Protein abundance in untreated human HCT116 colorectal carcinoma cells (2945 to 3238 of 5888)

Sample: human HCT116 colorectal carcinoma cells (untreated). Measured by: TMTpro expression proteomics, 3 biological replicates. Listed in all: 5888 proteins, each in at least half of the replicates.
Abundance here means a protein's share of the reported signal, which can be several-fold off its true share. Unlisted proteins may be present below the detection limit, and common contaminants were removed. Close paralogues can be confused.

HSPA12A — 35 ppm
GGA1 — 35 ppm
LYN — 35 ppm
ADD3 — 35 ppm
SH3GLB2 — 35 ppm
RFC3 — 35 ppm
PCBD2 — 35 ppm
TRA2B — 35 ppm
APC — 35 ppm
EGLN1 — 35 ppm
LDLR — 35 ppm
CHCHD4 — 35 ppm
SMARCB1 — 35 ppm
SUGP1 — 35 ppm
VDAC3 — 35 ppm
UQCRB — 35 ppm
MPP7 — 35 ppm
PRKRIP1 — 35 ppm
CHEK2 — 35 ppm
MRPL54 — 35 ppm
DDX51 — 35 ppm
MT1X — 35 ppm
ATXN7L3B — 34 ppm
RAVER1 — 34 ppm
CUEDC2 — 34 ppm
XRN1 — 34 ppm
RANBP9 — 34 ppm
POGZ — 34 ppm
FSAF1 — 34 ppm
PATL1 — 34 ppm
MKRN2 — 34 ppm
GABPB1 — 34 ppm
KCMF1 — 34 ppm
ACSL5 — 34 ppm
DTL — 34 ppm
MTUS1 — 34 ppm
NFKB2 — 34 ppm
MRPL2 — 34 ppm
CC2D1B — 34 ppm
RACGAP1 — 34 ppm
KIF15 — 34 ppm
PSMG4 — 34 ppm
UNG — 34 ppm
PPFIBP1 — 34 ppm
XAB2 — 34 ppm
PCLAF — 34 ppm
RNASEH2A — 34 ppm
PHACTR4 — 34 ppm
SHOC2 — 34 ppm
UBL7 — 34 ppm
FOCAD — 34 ppm
ESRP1 — 34 ppm
NOP14 — 34 ppm
CETN3 — 33 ppm
RTKN — 33 ppm
ZBTB7A — 33 ppm
THOC6 — 33 ppm
TSFM — 33 ppm
FMC1 — 33 ppm
ORC2 — 33 ppm
MRPL41 — 33 ppm
UBQLN2 — 33 ppm
SPTY2D1 — 33 ppm
ENDOD1 — 33 ppm
MTMR3 — 33 ppm
ABI2 — 33 ppm
SEPTIN6 — 33 ppm
TUBB8 — 33 ppm
CROCC — 33 ppm
OSBPL8 — 33 ppm
FERMT1 — 33 ppm
GTF2B — 33 ppm
NDC80 — 33 ppm
NKRF — 33 ppm
SYNE1 — 33 ppm
USP16 — 33 ppm
VCPIP1 — 33 ppm
NDUFA8 — 33 ppm
SPTLC1 — 33 ppm
DLG3 — 33 ppm
MORC4 — 33 ppm
P3H1 — 33 ppm
FNBP1L — 33 ppm
OSBPL9 — 33 ppm
NBAS — 32 ppm
CIZ1 — 32 ppm
TIPIN — 32 ppm
ANKRD54 — 32 ppm
UFM1 — 32 ppm
PPCDC — 32 ppm
UACA — 32 ppm
NUF2 — 32 ppm
KIF22 — 32 ppm
SPECC1 — 32 ppm
PROSER2 — 32 ppm
TBC1D9B — 32 ppm
NEK9 — 32 ppm
SPINDOC — 32 ppm
ST14 — 32 ppm
PAIP2 — 32 ppm
DKK1 — 32 ppm
ZWINT — 32 ppm
UBE2L5 — 32 ppm
CCNT1 — 32 ppm
CNOT10 — 32 ppm
MARK2 — 32 ppm
RSF1 — 32 ppm
MT1F — 32 ppm
CHID1 — 32 ppm
KIF1B — 32 ppm
MTX1 — 32 ppm
CD151 — 32 ppm
TRAPPC2L — 32 ppm
THOC2 — 32 ppm
GPRC5A — 31 ppm
CREG1 — 31 ppm
HK2 — 31 ppm
GINS4 — 31 ppm
NDUFA5 — 31 ppm
TECR — 31 ppm
SULT1A1 — 31 ppm
CRACD — 31 ppm
RBM38 — 31 ppm
S100A2 — 31 ppm
CWC27 — 31 ppm
NAF1 — 31 ppm
CIAO3 — 31 ppm
FZD6 — 31 ppm
MAP2K2 — 31 ppm
SPCS2 — 31 ppm
ILVBL — 31 ppm
DRG2 — 31 ppm
GNG5 — 31 ppm
H3Y2 — 31 ppm
CHM — 31 ppm
CHP1 — 31 ppm
ARHGEF2 — 31 ppm
RAB3GAP1 — 31 ppm
BLTP3B — 31 ppm
PCF11 — 30 ppm
NDUFS7 — 30 ppm
NDUFS8 — 30 ppm
DCAF6 — 30 ppm
PCYOX1 — 30 ppm
NFYB — 30 ppm
SLU7 — 30 ppm
CEP85 — 30 ppm
SSR4 — 30 ppm
ALDH4A1 — 30 ppm
GOLM1 — 30 ppm
UBR5 — 30 ppm
VAMP3 — 30 ppm
ZNF609 — 30 ppm
CTSL — 30 ppm
SEPTIN5 — 30 ppm
CC2D1A — 30 ppm
FKBP14 — 30 ppm
PRXL2B — 30 ppm
STX3 — 30 ppm
ASRGL1 — 30 ppm
TYMS — 30 ppm
GNAI2 — 30 ppm
MPHOSPH8 — 30 ppm
HMGN4 — 30 ppm
KRI1 — 30 ppm
MRPL28 — 30 ppm
METTL26 — 30 ppm
LRRC20 — 30 ppm
NOL6 — 30 ppm
UBE2B — 30 ppm
REXO4 — 30 ppm
MEAK7 — 30 ppm
SPOUT1 — 30 ppm
MED20 — 30 ppm
PTS — 30 ppm
TOM1 — 30 ppm
ASAP2 — 30 ppm
HLTF — 30 ppm
C2orf69 — 30 ppm
RBM34 — 29 ppm
MMS19 — 29 ppm
HS1BP3 — 29 ppm
URB2 — 29 ppm
NXT1 — 29 ppm
RTF1 — 29 ppm
UPF3B — 29 ppm
DNAAF5 — 29 ppm
IPO4 — 29 ppm
SNF8 — 29 ppm
INTS13 — 29 ppm
NDUFS4 — 29 ppm
COG2 — 29 ppm
WRAP53 — 29 ppm
PTRH2 — 29 ppm
CFAP298 — 29 ppm
SLC25A1 — 29 ppm
AMDHD2 — 29 ppm
MTOR — 29 ppm
FAM133B — 29 ppm
GTF3C1 — 29 ppm
SRP19 — 29 ppm
H2AC25 — 29 ppm
ANKRD28 — 29 ppm
RPP38 — 29 ppm
ADAT3 — 29 ppm
CHKA — 29 ppm
NFXL1 — 29 ppm
SLC12A2 — 29 ppm
ANKRD17 — 29 ppm
PRMT7 — 29 ppm
EIF4EBP1 — 29 ppm
MRPS10 — 29 ppm
UQCC2 — 29 ppm
NMT2 — 29 ppm
CPSF1 — 29 ppm
SEPHS2 — 29 ppm
MAP7D3 — 29 ppm
IRF2BPL — 29 ppm
DNAL1 — 29 ppm
SLC25A13 — 29 ppm
NTPCR — 29 ppm
UBE2Q1 — 29 ppm
PARP2 — 29 ppm
CEBPZ — 29 ppm
FUCA1 — 29 ppm
TMED7 — 29 ppm
KEAP1 — 28 ppm
EGFR — 28 ppm
GDF15 — 28 ppm
PPP1R14C — 28 ppm
SYNRG — 28 ppm
SETX — 28 ppm
SMARCAD1 — 28 ppm
MRPL1 — 28 ppm
KDM3A — 28 ppm
SUPV3L1 — 28 ppm
SBNO1 — 28 ppm
TRIOBP — 28 ppm
SSNA1 — 28 ppm
MINDY3 — 28 ppm
NDC1 — 28 ppm
AIF1L — 28 ppm
PGRMC1 — 28 ppm
TRIM32 — 28 ppm
ARHGEF10 — 28 ppm
SECISBP2L — 28 ppm
TDP2 — 28 ppm
ATL2 — 28 ppm
TNPO2 — 28 ppm
GOLGA5 — 28 ppm
INPP5F — 28 ppm
SCAF8 — 28 ppm
RNASET2 — 28 ppm
GNL3L — 28 ppm
HSD17B12 — 28 ppm
SAR1A — 28 ppm
NUDT4 — 28 ppm
SMARCD2 — 28 ppm
CA13 — 28 ppm
RBM42 — 28 ppm
NOL10 — 28 ppm
XIAP — 28 ppm
PODXL — 28 ppm
FRA10AC1 — 28 ppm
CCDC186 — 28 ppm
E2F4 — 28 ppm
CCZ1B — 28 ppm
NDUFS6 — 28 ppm
LAMTOR2 — 28 ppm
C3 — 27 ppm
AGPAT5 — 27 ppm
PPP1R21 — 27 ppm
STT3B — 27 ppm
METTL16 — 27 ppm
NXF1 — 27 ppm
PPP1R13L — 27 ppm
TTI2 — 27 ppm
CIP2A — 27 ppm
CDCP1 — 27 ppm
POLR1E — 27 ppm
OCIAD1 — 27 ppm
CCNK — 27 ppm
LRRC57 — 27 ppm
PPL — 27 ppm
ZFP91 — 27 ppm
PPP6R2 — 27 ppm
POGLUT1 — 27 ppm
ASCC3 — 27 ppm
BNIP1 — 27 ppm
BAX — 27 ppm
CLASP1 — 27 ppm
MGA — 27 ppm
DHX36 — 27 ppm
ARFGEF2 — 27 ppm